Canis lupus X-prolyl aminopeptidase 1 (XPNPEP1)

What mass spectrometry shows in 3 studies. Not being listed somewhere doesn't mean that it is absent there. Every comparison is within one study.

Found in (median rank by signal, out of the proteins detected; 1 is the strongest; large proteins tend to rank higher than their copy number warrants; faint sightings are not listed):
- endothelial colony-forming cells | #1500 of 7200 (1 study)
- MDCK cells (Canis lupus familiaris with Influenza A virus) | #780 of 1300 (1 study)
- SI-6 cells (Canis lupus familiaris with Influenza A virus) | #820 of 1300 (1 study)

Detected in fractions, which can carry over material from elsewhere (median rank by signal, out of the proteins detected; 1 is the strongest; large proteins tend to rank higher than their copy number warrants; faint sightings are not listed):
- duodenum, mucus | #110 of 3300 (1 study)
- jejunum, mucus | #120 of 3500 (1 study)
- ileum, mucus | #350 of 3100 (1 study)
- cecum, mucus | #590 of 2700 (1 study)
- proximal colon, mucus | #830 of 3200 (1 study)
- distal colon, mucus | #940 of 3600 (1 study)

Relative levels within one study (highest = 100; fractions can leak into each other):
- duodenum mucus 100, jejunum mucus 87, ileum mucus 26, stomach mucus 13, down to distal colon mucus 6

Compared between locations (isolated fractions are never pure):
- proximal colon vs jejunum, in gastrointestinal mucus from dogs: 13× lower (n=2)